SAA (Serum amyloid A protein), Felis catus

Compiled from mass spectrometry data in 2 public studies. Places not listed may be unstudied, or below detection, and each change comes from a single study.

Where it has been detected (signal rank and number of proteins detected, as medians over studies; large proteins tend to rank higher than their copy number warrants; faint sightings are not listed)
• blood serum  #160 of 1600 (1 study)
• renal medulla  #800 of 2400 (1 study)
• renal cortex  #1300 of 2600 (1 study)